## Escherichia coli Oxidoreductase YdhF (ydhF)

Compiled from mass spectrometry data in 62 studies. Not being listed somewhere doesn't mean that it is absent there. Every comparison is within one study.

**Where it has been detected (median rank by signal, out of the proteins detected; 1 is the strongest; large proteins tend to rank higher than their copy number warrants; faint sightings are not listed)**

- cultured cells (Escherichia coli with Escherichia phage hildybeyeler)  rank 480 of 2400 (1 study)
- biofilm  rank 560 of 2100 (2 studies, 420 to 710)
- adhered cells  rank 430 of 1000 (1 study)
- cultured cells  rank 700 of 1800 (54 studies, middle half 530 to 850)
- cultured cells (Escherichia coli with Eggerthella lenta)  rank 640 of 1300 (1 study)
- cultured cells (Escherichia coli with Escherichia virus T7)  rank 930 of 2700 (1 study)
- cultured cells (Escherichia coli with Piromyces finnis)  rank 800 of 1600 (1 study)

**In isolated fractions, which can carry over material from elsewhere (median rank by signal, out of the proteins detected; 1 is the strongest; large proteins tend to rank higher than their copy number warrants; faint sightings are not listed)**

- cultured cells, soluble fraction  rank 490 of 2100 (1 study)

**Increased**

- early stationary phase vs exponential phase [Escherichia coli K-12 DH5α cells grown in M9LB medium]: 1.4x (n=3)

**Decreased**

- periplasmic hGH production (DsbA signal peptide) vs empty vector [Escherichia coli W3110 Δrha cells carrying a rhamnose-inducible expression vector, grown in LB]: 2x (n=3)
- periplasmic hGH production (Hbp signal peptide) vs empty vector [Escherichia coli W3110 Δrha cells carrying a rhamnose-inducible expression vector, grown in LB]: 2.2x (n=3)
- periplasmic hGH production (OmpA signal peptide) vs empty vector [Escherichia coli W3110 Δrha cells carrying a rhamnose-inducible expression vector, grown in LB]: 2.7x (n=3)
- periplasmic hGH production (PhoA signal peptide) vs empty vector [Escherichia coli W3110 Δrha cells carrying a rhamnose-inducible expression vector, grown in LB]: 1.7x (n=3)
- aerobic vs anaerobic growth, wild type [Escherichia coli K-12 MG1655 cells grown in MOPS glucose minimal medium]: 14x (n=3)
- miaA deletion vs wild type [extraintestinal pathogenic Escherichia coli strain UTI89 grown in LB to mid-log phase]: 1.7x (n=3)
- hfq deletion vs wild type [Escherichia coli K-12 MG1655 cells grown in Gutnick minimal medium and nitrogen-starved for 24 h]: 3.2x (n=3)
- nitroxoline-resistant mutant M7 vs wild type [Escherichia coli ATCC 25922 grown to early stationary phase in Mueller-Hinton broth]: 1.8x (n=4)
- nitroxoline-resistant mutant M10 vs wild type [Escherichia coli ATCC 25922 grown to early stationary phase in Mueller-Hinton broth]: 2.4x (n=4)
- corramycin (0.125x MIC) vs DMSO [Escherichia coli ATCC 25922 cells grown in LB to early stationary phase]: 1.7x (n=4)
- evolved K4Me1 vs K4e parental strain [engineered formatotrophic Escherichia coli K4 strains]: 1.5x (n=3)
- evolved K4Me2 vs K4e parental strain [engineered formatotrophic Escherichia coli K4 strains]: 1.8x (n=3)

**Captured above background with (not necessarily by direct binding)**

- Resc4 pull-down vs column without bait [soluble lysate of Escherichia coli on Ni-NTA columns]: 7.5x (n=2)